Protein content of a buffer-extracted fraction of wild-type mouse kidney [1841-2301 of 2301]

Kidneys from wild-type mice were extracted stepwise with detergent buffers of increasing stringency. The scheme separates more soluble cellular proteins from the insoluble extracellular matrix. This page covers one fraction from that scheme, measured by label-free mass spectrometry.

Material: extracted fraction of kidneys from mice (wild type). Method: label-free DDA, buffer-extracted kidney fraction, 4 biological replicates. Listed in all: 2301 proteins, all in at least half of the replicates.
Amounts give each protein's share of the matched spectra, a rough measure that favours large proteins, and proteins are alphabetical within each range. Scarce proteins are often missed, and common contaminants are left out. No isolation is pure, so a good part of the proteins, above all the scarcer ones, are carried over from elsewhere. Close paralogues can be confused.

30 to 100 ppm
Gene,Description
A1cf,APOBEC1 complementation factor
Abce1,ATP-binding cassette sub-family E member 1
Abcf1,ATP-binding cassette sub-family F member 1
Abhd12,Lysophosphatidylserine lipase ABHD12
Acot3,Acyl-coenzyme A thioesterase 3
Acp2,Lysosomal acid phosphatase
Actl6a,Actin-like protein 6A
Adck5,Uncharacterized aarF domain-containing protein kinase 5
Adcy5/Adcy6,Adenylate cyclase type 5
Adsl,Adenylosuccinate lyase
Alad,Delta-aminolevulinic acid dehydratase
Alg1,Chitobiosyldiphosphodolichol beta-mannosyltransferase
Alg5,Dolichyl-phosphate beta-glucosyltransferase
Ap1m2,AP-1 complex subunit mu-2
Ap1s1/Ap1s2,AP-1 complex subunit sigma-1A
Ap3d1,AP-3 complex subunit delta-1
Apoe,Apolipoprotein E
Arfip1,Arfaptin-1
Arfrp1,ADP-ribosylation factor-related protein 1
Arhgef2,Rho guanine nucleotide exchange factor 2
Armc2,Armadillo repeat-containing protein 2
Atp9a/Atp9b,Probable phospholipid-transporting ATPase IIA
Atpaf1,ATP synthase mitochondrial F1 complex assembly factor 1
Atpaf2,ATP synthase mitochondrial F1 complex assembly factor 2
Aup1,Lipid droplet-regulating VLDL assembly factor AUP1
Bak1,Bcl-2 homologous antagonist/killer
Bcas2,Pre-mRNA-splicing factor SPF27
Bcl2l13,Bcl-2-like protein 13
Bclaf1,Bcl-2-associated transcription factor 1
Bpnt2,"Golgi-resident adenosine 3',5'-bisphosphate 3'-phosphatase"
Bzw2/Bzw1,eIF5-mimic protein 1
Ca1,Carbonic anhydrase 1
Cd34,Hematopoietic progenitor cell antigen CD34
Cd9,CD9 antigen
Cdc42bpb,Serine/threonine-protein kinase MRCK beta
Cept1,Choline/ethanolaminephosphotransferase 1
Cfb,Complement factor B
Cgnl1,Cingulin-like protein 1
Chil3,Chitinase-like protein 3
Ckb,Creatine kinase B-type
Clcn3,H(+)/Cl(-) exchange transporter 3
Clcn7,H(+)/Cl(-) exchange transporter 7
Clint1,Clathrin interactor 1
Clmn,Calmin
Cln8,Protein CLN8
Cops6,COP9 signalosome complex subunit 6
Coq3,"Ubiquinone biosynthesis O-methyltransferase, mitochondrial"
Coq4,"Ubiquinone biosynthesis protein COQ4 homolog, mitochondrial"
Coq8b,"Atypical kinase COQ8B, mitochondrial"
Coro1b,Coronin-1B
Cotl1,Coactosin-like protein
Creld1,Protein disulfide isomerase Creld1
Crk,Adapter molecule crk
Crocc,Rootletin
Cse1l,Exportin-2
Ctbp2,C-terminal-binding protein 2
Ctbs,Di-N-acetylchitobiase
Cul3,Cullin-3
Cyp2e1,Cytochrome P450 2E1
Cyp4b1,Cytochrome P450 4B1
Dazap1,DAZ-associated protein 1
Dbn1,Drebrin
Dcaf8,DDB1- and CUL4-associated factor 8
Dctn1,Dynactin subunit 1
Dctn2,Dynactin subunit 2
Ddx6,Probable ATP-dependent RNA helicase DDX6
Derl2,Derlin-2
Dgat1,Diacylglycerol O-acyltransferase 1
Dkc1,H/ACA ribonucleoprotein complex subunit DKC1
Dnah14,"Dynein, axonemal, heavy chain 14"
Dnajb1,DnaJ homolog subfamily B member 1
Dnajb12,DnaJ homolog subfamily B member 12
Dnpep,Aspartyl aminopeptidase
Dpp3,Dipeptidyl peptidase 3
Drg1,Developmentally-regulated GTP-binding protein 1
Dynll2,"Dynein light chain 2, cytoplasmic"
Ece1,Endothelin-converting enzyme 1
Echdc1,Ethylmalonyl-CoA decarboxylase
Edem1,ER degradation-enhancing alpha-mannosidase-like protein 1
Ei24,Etoposide-induced protein 2.4
Eif1/Eif1b,Eukaryotic translation initiation factor 1
Eif3c,Eukaryotic translation initiation factor 3 subunit C
Eif3m,Eukaryotic translation initiation factor 3 subunit M
Eif4g1,Eukaryotic translation initiation factor 4 gamma 1
Eif4g2,Eukaryotic translation initiation factor 4 gamma 2
Elovl5,Very long chain fatty acid elongase 5
Emc4,ER membrane protein complex subunit 4
Enpp5,Ectonucleotide pyrophosphatase/phosphodiesterase family member 5
Enpp6,Glycerophosphocholine cholinephosphodiesterase ENPP6
Entpd2,Ectonucleoside triphosphate diphosphohydrolase 2
Ergic1,Endoplasmic reticulum-Golgi intermediate compartment protein 1
Ergic2,Endoplasmic reticulum-Golgi intermediate compartment protein 2
Ergic3,Endoplasmic reticulum-Golgi intermediate compartment protein 3
Exoc1,Exocyst complex component 1
Exog,"Nuclease EXOG, mitochondrial"
F2,Prothrombin
Fads1,Acyl-CoA (8-3)-desaturase
Fam136a,Protein FAM136A
Fam210a,Protein FAM210A
Fars2,"Phenylalanine--tRNA ligase, mitochondrial"
Fcgrt,IgG receptor FcRn large subunit p51
Fdxr,"NADPH:adrenodoxin oxidoreductase, mitochondrial"
Fhit,Bis(5'-adenosyl)-triphosphatase
Fitm2,Acyl-coenzyme A diphosphatase FITM2
Fkbp15,FK506-binding protein 15
Fkbp1a,Peptidyl-prolyl cis-trans isomerase FKBP1A
Flot1,Flotillin-1
FRRS1,Ferric-chelate reductase 1
G3bp2,Ras GTPase-activating protein-binding protein 2
Galk2,N-acetylgalactosamine kinase
Galnt14,Polypeptide N-acetylgalactosaminyltransferase 14
Gar1,H/ACA ribonucleoprotein complex subunit 1
Gars1,Glycine--tRNA ligase
Gas2,Growth arrest-specific protein 2
Gca,Grancalcin
Gdi1,Rab GDP dissociation inhibitor alpha
Get3,ATPase GET3
Gfer,FAD-linked sulfhydryl oxidase ALR
Glrx5,"Glutaredoxin-related protein 5, mitochondrial"
Gnai1,Guanine nucleotide-binding protein G(i) subunit alpha-1
Gng12,Guanine nucleotide-binding protein G(I)/G(S)/G(O) subunit gamma-12
Gosr1,Golgi SNAP receptor complex member 1
Grn,Progranulin
Gspt2/Gspt1,Eukaryotic peptide chain release factor GTP-binding subunit ERF3B
Guf1,"Translation factor Guf1, mitochondrial"
Gys1,"Glycogen [starch] synthase, muscle"
H2-Aa,"H-2 class II histocompatibility antigen, A-K alpha chain"
H2-Ab1,"H-2 class II histocompatibility antigen, A-D beta chain"
Haao,"3-hydroxyanthranilate 3,4-dioxygenase"
Hars2,"Histidine--tRNA ligase, mitochondrial"
Hdac1,Histone deacetylase 1
Hdac6,Protein deacetylase HDAC6
Hdhd2,Haloacid dehalogenase-like hydrolase domain-containing protein 2
Hdhd5,Haloacid dehalogenase-like hydrolase domain-containing 5
Hebp1,Heme-binding protein 1
Hnf4a,Hepatocyte nuclear factor 4-alpha
Hnrnpll,Heterogeneous nuclear ribonucleoprotein L-like
Hsd11b1,11-beta-hydroxysteroid dehydrogenase 1
Hsd17b7,3-keto-steroid reductase/17-beta-hydroxysteroid dehydrogenase 7
Hsd3b3,3 beta-hydroxysteroid dehydrogenase/Delta 5-->4-isomerase type 3
Hspb1,Heat shock protein beta-1
Ighg/Ighg2a,"Ig gamma-2A chain C region, A allele"
Ik,Protein Red
Impa1,Inositol monophosphatase 1
Ipo5,Importin-5
Ipo7,Importin-7
Iscu,Iron-sulfur cluster assembly enzyme ISCU
Itpr3,"Inositol 1,4,5-trisphosphate-gated calcium channel ITPR3"
Kdsr,3-ketodihydrosphingosine reductase
Kpna6/Kpna1,Importin subunit alpha-7
Krt18,"Keratin, type I cytoskeletal 18"
Lancl2,LanC-like protein 2
Lars2,"Probable leucine--tRNA ligase, mitochondrial"
Lbr,Delta(14)-sterol reductase LBR
Lemd2,LEM domain-containing protein 2
Lims2/Lims1,LIM and senescent cell antigen-like-containing domain protein 2
Lmf1,Lipase maturation factor 1
Lmf2,Lipase maturation factor 2
Lrrc19,Leucine-rich repeat-containing protein 19
Lrrc8a,Volume-regulated anion channel subunit LRRC8A
Lss,Lanosterol synthase
Luc7l2,Putative RNA-binding protein Luc7-like 2
Luc7l3,Luc7-like protein 3
Map3k14,Mitogen-activated protein kinase kinase kinase 14
Mars1,"Methionine--tRNA ligase, cytoplasmic"
Mcur1,Mitochondrial calcium uniporter regulator 1
Mettl26,Methyltransferase-like 26
Mfge8,Lactadherin
Mgat1,"Alpha-1,3-mannosyl-glycoprotein 2-beta-N-acetylglucosaminyltransferase"
Mgat2,"Alpha-1,6-mannosyl-glycoprotein 2-beta-N-acetylglucosaminyltransferase"
Micu3,"Calcium uptake protein 3, mitochondrial"
Mios,GATOR2 complex protein MIOS
Mipep,Mitochondrial intermediate peptidase
Mpv17,Mitochondrial inner membrane protein Mpv17
Mrpl14,Large ribosomal subunit protein uL14m
Mrpl15,Large ribosomal subunit protein uL15m
Mrpl2,Large ribosomal subunit protein uL2m
Mrpl23,Large ribosomal subunit protein uL23m
Mrpl35,Large ribosomal subunit protein bL35m
Mrpl41,Large ribosomal subunit protein mL41
Mrpl49,Large ribosomal subunit protein mL49
Mrpl51,Large ribosomal subunit protein mL51
Mrps10,Small ribosomal subunit protein uS10m
Mrps14,Small ribosomal subunit protein uS14m
Mrps15,Small ribosomal subunit protein uS15m
Mrps16,Small ribosomal subunit protein bS16m
Msmo1,Methylsterol monooxygenase 1
Mtatp6,ATP synthase F(0) complex subunit a
Mvp,Major vault protein
Myadm,Myeloid-associated differentiation marker
Myef2,Myelin expression factor 2
Myh10,Myosin-10
Myo18a,Unconventional myosin-XVIIIa
Nars2,Asparaginyl-tRNA synthetase
Nat8,N-acetyltransferase 8
Ncam1,Neural cell adhesion molecule 1
Ncbp1,Nuclear cap-binding protein subunit 1
Ndc1,Nucleoporin NDC1
Ndrg2,Protein NDRG2
Ndrg3,Protein NDRG3
Ndufaf1,"Complex I intermediate-associated protein 30, mitochondrial"
Ndufaf2,NADH dehydrogenase [ubiquinone] 1 alpha subcomplex assembly factor 2
Nedd4,E3 ubiquitin-protein ligase NEDD4
Nedd4l,E3 ubiquitin-protein ligase NEDD4-like
Nfu1,"NFU1 iron-sulfur cluster scaffold homolog, mitochondrial"
Nhlrc3,NHL repeat-containing protein 3
Nme3,Nucleoside diphosphate kinase 3
Nmt1/Nmt2,Glycylpeptide N-tetradecanoyltransferase 1
Npepl1,Probable aminopeptidase NPEPL1
Nqo2,Ribosyldihydronicotinamide dehydrogenase [quinone]
Nras,GTPase NRas
Nt5c,"5'(3')-deoxyribonucleotidase, cytosolic type"
Nudt21,Cleavage and polyadenylation specificity factor subunit 5
Nudt8,Mitochondrial coenzyme A diphosphatase NUDT8
Nup107,Nuclear pore complex protein Nup107
Nxf1,Nuclear RNA export factor 1
Ogt,UDP-N-acetylglucosamine--peptide N-acetylglucosaminyltransferase 110 kDa subunit
Osbp,Oxysterol-binding protein 1
Ostf1,Osteoclast-stimulating factor 1
Otub1,Ubiquitin thioesterase OTUB1
Pabpn1,Polyadenylate-binding protein 2
Papss1,Bifunctional 3'-phosphoadenosine 5'-phosphosulfate synthase 1
Paqr9,Membrane progesterone receptor epsilon
Pcmt1,Protein-L-isoaspartate(D-aspartate) O-methyltransferase
Pdcd10,Programmed cell death protein 10
Pdlim5,ENH isoform 1b
Pdzd11,PDZ domain-containing protein 11
Pef1,Peflin
Pex1,Peroxisomal ATPase PEX1
Pex26,Peroxisome assembly protein 26
Pex3,Peroxisomal biogenesis factor 3
Pfn2,Profilin-2
Pgm3,Phosphoacetylglucosamine mutase
Pi4k2a,Phosphatidylinositol 4-kinase type 2-alpha
Pip4k2c,Phosphatidylinositol 5-phosphate 4-kinase type-2 gamma
Pitpna,Phosphatidylinositol transfer protein alpha isoform
Pkd2,Polycystin-2
Pld2,Phospholipase D2
Pnpla8,Calcium-independent phospholipase A2-gamma
Pon2,Serum paraoxonase/arylesterase 2
Ppid,Peptidyl-prolyl cis-trans isomerase D
Ppp1r7,Protein phosphatase 1 regulatory subunit 7
Ppp6c,Serine/threonine-protein phosphatase 6 catalytic subunit
Ppt2,Lysosomal thioesterase PPT2
Prkaa2,5'-AMP-activated protein kinase catalytic subunit alpha-2
Prkab1,5'-AMP-activated protein kinase subunit beta-1
Prkar1b/Prkar1a,cAMP-dependent protein kinase type I-beta regulatory subunit
Prmt1,Protein arginine N-methyltransferase 1
Prpf40a,Pre-mRNA-processing factor 40 homolog A
Prxl2b,Prostamide/prostaglandin F synthase
Psmc1,26S proteasome regulatory subunit 4
Psmc4,26S proteasome regulatory subunit 6B
Psmd8,26S proteasome non-ATPase regulatory subunit 8
Ptgr2,Prostaglandin reductase 2
Ptp4a2/Ptp4a1,Protein tyrosine phosphatase type IVA 2
Pum2,Pumilio homolog 2
Pvalb,Parvalbumin alpha
Pxmp2,Peroxisomal membrane protein 2
Pygl,"Glycogen phosphorylase, liver form"
Qprt,Nicotinate-nucleotide pyrophosphorylase [carboxylating]
Rab22a,Ras-related protein Rab-22A
Rab24,Ras-related protein Rab-24
Rab31,Ras-related protein Rab-31
Rab38,Ras-related protein Rab-38
Rab3gap2,Rab3 GTPase-activating protein non-catalytic subunit
Rab4a,Ras-related protein Rab-4A
Rab9b/Rab9a,Ras-related protein Rab-9B
Rad21l1/Rad21,Double-strand-break repair protein rad21-like protein 1
Rai14,Ankycorbin
Raly,RNA-binding protein Raly
Rbm14,RNA-binding protein 14
Rbp1,Retinol-binding protein 1
Rbp4,Retinol-binding protein 4
Reep6,Receptor expression-enhancing protein 6
Ren2/Ren1,Renin-2
Retn,Resistin
Rheb,GTP-binding protein Rheb
Rpl22,Large ribosomal subunit protein eL22
Rpl35,Large ribosomal subunit protein uL29
Rpl35a,Large ribosomal subunit protein eL33
Rps23,Small ribosomal subunit protein uS12
Rps26,Small ribosomal subunit protein eS26
Rps27/Rps27l,Small ribosomal subunit protein eS27
Rps29,Small ribosomal subunit protein uS14
RTRAF,"RNA transcription, translation and transport factor protein"
Scamp1,Secretory carrier-associated membrane protein 1
Scarb2,Lysosome membrane protein 2
Sco2,"Protein SCO2 homolog, mitochondrial"
Selenof,Selenoprotein F
Selenot,Thioredoxin reductase-like selenoprotein T
Sema4d,Semaphorin-4D
Septin7/Septin10/Septin14,Septin-7
Serhl,Serine hydrolase-like protein
Serinc3,Serine incorporator 3
Serpina1f,Alpha-1-antitrypsin 1-6
Serpinb6a,Serpin B6
Sf1,Splicing factor 1
Sgta,Small glutamine-rich tetratricopeptide repeat-containing protein alpha
Sigmar1,Sigma non-opioid intracellular receptor 1
Skt,Sickle tail protein
Slc11a2,Natural resistance-associated macrophage protein 2
Slc12a2,Solute carrier family 12 member 2
Slc12a6,Solute carrier family 12 member 6
Slc16a7,Monocarboxylate transporter 2
Slc19a1,Reduced folate transporter
Slc1a5,Neutral amino acid transporter B(0)
Slc22a1,Solute carrier family 22 member 1
Slc29a3,Equilibrative nucleoside transporter 3
Slc35d1,Nucleotide sugar transporter SLC35D1
Slc43a3,Equilibrative nucleobase transporter 1
Slc9a1,Sodium/hydrogen exchanger 1
Smap1,Stromal membrane-associated protein 1
Smarcc2,SWI/SNF complex subunit SMARCC2
Smdt1,"Essential MCU regulator, mitochondrial"
Snap29,Synaptosomal-associated protein 29
Snrpa,U1 small nuclear ribonucleoprotein A
Snrpa1,U2 small nuclear ribonucleoprotein A'
Snrpd2,Small nuclear ribonucleoprotein Sm D2
Snrpe,Small nuclear ribonucleoprotein E
Snu13,NHP2-like protein 1
Snx17,Sorting nexin-17
Snx3,Sorting nexin-3
Snx4,Sorting nexin-4
Sort1,Sortilin
Sparc,SPARC
Spcs1,Signal peptidase complex subunit 1
Sppl2a,Signal peptide peptidase-like 2A
Srp19,Signal recognition particle 19 kDa protein
Srp72,Signal recognition particle subunit SRP72
Srsf3,Serine/arginine-rich splicing factor 3
Stam2/Stam,Signal transducing adapter molecule 2
Stx4,Syntaxin-4
Supv3l1,"ATP-dependent RNA helicase SUPV3L1, mitochondrial"
Sypl2,Synaptophysin-like protein 2
Thbs1,Thrombospondin-1
Tial1,Nucleolysin TIAR
Timm13,Mitochondrial import inner membrane translocase subunit Tim13
Timm17b,Mitochondrial import inner membrane translocase subunit Tim17-B
Tmbim6,Bax inhibitor 1
Tmed3,Transmembrane emp24 domain-containing protein 3
Tmed5,Transmembrane emp24 domain-containing protein 5
Tmem177,Transmembrane protein 177
Tmem186,Transmembrane protein 186
Tmem254,Transmembrane protein 254
Tmem30a,Cell cycle control protein 50A
Tmem69,Transmembrane protein 69
Tmem87a,Transmembrane protein 87A
Tmem87b,Transmembrane protein 87B
Tmx4,Thioredoxin-related transmembrane protein 4
Tomm40l,Mitochondrial import receptor subunit TOM40B
Tor1aip2,Torsin-1A-interacting protein 2
Tpd52l2,Tumor protein D54
Tpk1,Thiamine pyrophosphokinase 1
Tra2b,Transformer-2 protein homolog beta
Trabd,TraB domain-containing protein
Trim25,E3 ubiquitin/ISG15 ligase TRIM25
Trmu,Mitochondrial tRNA-specific 2-thiouridylase 1
Trnt1,"CCA tRNA nucleotidyltransferase 1, mitochondrial"
Ttr,Transthyretin
Tuba3a/Tuba1a,Tubulin alpha-3 chain
Txn2,"Thioredoxin, mitochondrial"
Ube2n/Ube2t,Ubiquitin-conjugating enzyme E2 N
Ufd1,Ubiquitin recognition factor in ER-associated degradation protein 1
Uqcc1,Ubiquinol-cytochrome c reductase complex assembly factor 1
Uso1,General vesicular transport factor p115
Usp39,Ubiquitin carboxyl-terminal hydrolase 39
Usp9y/Usp9x,Ubiquitin carboxyl-terminal hydrolase 9Y
Vamp7,Vesicle-associated membrane protein 7
Vars1,Valine--tRNA ligase
Vcam1,Vascular cell adhesion protein 1
Vkorc1l1,Vitamin K epoxide reductase complex subunit 1-like protein 1
Vps29,Vacuolar protein sorting-associated protein 29
Vta1,Vacuolar protein sorting-associated protein VTA1 homolog
Wars1,"Tryptophan--tRNA ligase, cytoplasmic"
Wars2,"Tryptophan--tRNA ligase, mitochondrial"
Wls,Protein wntless homolog
Yes1,Tyrosine-protein kinase Yes
Zdhhc13,Palmitoyltransferase ZDHHC13
Znf512,Zinc finger protein 512

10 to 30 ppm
Gene name,Name
Add2,Beta-adducin
Aif1l,Allograft inflammatory factor 1-like
Aldh1a7/Aldh1a1,"Aldehyde dehydrogenase, cytosolic 1"
Alg10b,"Dol-P-Glc:Glc(2)Man(9)GlcNAc(2)-PP-Dol alpha-1,2-glucosyltransferase"
Antkmt,Adenine nucleotide translocase lysine N-methyltransferase
Araf,Serine/threonine-protein kinase A-Raf
Arl6,ADP-ribosylation factor-like protein 6
Arl6ip5,PRA1 family protein 3
Arsb,Arylsulfatase B
Atp2a3,Sarcoplasmic/endoplasmic reticulum calcium ATPase 3
Cldn7,Claudin-7
Copg2,Coatomer subunit gamma-2
Cpsf2,Cleavage and polyadenylation specificity factor subunit 2
Csrp2,Cysteine and glycine-rich protein 2
Dcn,Decorin
Ddx4/Ddx3y,ATP-dependent RNA helicase DDX4
Ddx46,Probable ATP-dependent RNA helicase DDX46
Degs1,Sphingolipid delta(4)-desaturase DES1
Dhrs13,Dehydrogenase/reductase SDR family member 13
Dhx30,ATP-dependent RNA helicase DHX30
Dnajc10,DnaJ homolog subfamily C member 10
Eif2a,Eukaryotic translation initiation factor 2A
Eif3k,Eukaryotic translation initiation factor 3 subunit K
Eif4a2,Eukaryotic initiation factor 4A-II
Eif5b,Eukaryotic translation initiation factor 5B
Erlin1,Erlin-1
Fads2,Acyl-CoA 6-desaturase
Fads3,Fatty acid desaturase 3
Farp1,"FERM, ARHGEF and pleckstrin domain-containing protein 1"
Fastk,Fas-activated serine/threonine kinase
Gadd45gip1,Large ribosomal subunit protein mL64
Gcn1,Stalled ribosome sensor GCN1
Hars1,"Histidine--tRNA ligase, cytoplasmic"
Hpd,4-hydroxyphenylpyruvate dioxygenase
Hprt1,Hypoxanthine-guanine phosphoribosyltransferase
Lamc1/Lamc3,Laminin subunit gamma-1
Magoh/Magohb,Protein mago nashi homolog
Mcam,Cell surface glycoprotein MUC18
Mia2,MIA SH3 domain ER export factor 2
Micu1,"Calcium uptake protein 1, mitochondrial"
Mrpl24,Large ribosomal subunit protein uL24m
Mrpl45,Large ribosomal subunit protein mL45
Mrps18a,Large ribosomal subunit protein mL66
Mrto4,mRNA turnover protein 4 homolog
Ndst2/Ndst1,Bifunctional heparan sulfate N-deacetylase/N-sulfotransferase 2
Numa1,Nuclear mitotic apparatus protein 1
Nup188,Nucleoporin NUP188
Nup85,Nuclear pore complex protein Nup85
Oma1,"Metalloendopeptidase OMA1, mitochondrial"
Pdf,"Peptide deformylase, mitochondrial"
Pdpr,"Pyruvate dehydrogenase phosphatase regulatory subunit, mitochondrial"
Pds5b,Sister chromatid cohesion protein PDS5 homolog B
Pex6,Peroxisomal ATPase PEX6
Ppp1cb,Serine/threonine-protein phosphatase PP1-beta catalytic subunit
Prkcd,Protein kinase C delta type
Ptpn9,Tyrosine-protein phosphatase non-receptor type 9
Q8VE95,UPF0598 protein C8orf82 homolog
Ranbp1,Ran-specific GTPase-activating protein
Rars2,"Probable arginine--tRNA ligase, mitochondrial"
Rcn1,Reticulocalbin-1
Scamp3,Secretory carrier-associated membrane protein 3
Sco1,"Protein SCO1 homolog, mitochondrial"
Scyl2,SCY1-like protein 2
Sec23b,Protein transport protein Sec23B
Sec61b,Protein transport protein Sec61 subunit beta
Sfrp1,Secreted frizzled-related protein 1
Slc6a13,Sodium- and chloride-dependent GABA transporter 2
Smc3,Structural maintenance of chromosomes protein 3
Smu1,WD40 repeat-containing protein SMU1
Srsf6,Serine/arginine-rich splicing factor 6
Sun1,SUN domain-containing protein 1
Supt5h,Transcription elongation factor SPT5
Tanc2,Protein TANC2
Them4,Acyl-coenzyme A thioesterase THEM4
Thoc3,THO complex subunit 3
Tmem59,Transmembrane protein 59
Trip12,E3 ubiquitin-protein ligase TRIP12
Tysnd1,Peroxisomal leader peptide-processing protease
Utrn,Utrophin
Vti1b,Vesicle transport through interaction with t-SNAREs homolog 1B
Wwp1/Itch/Wwp2,NEDD4-like E3 ubiquitin-protein ligase WWP1
Xpnpep3,Xaa-Pro aminopeptidase 3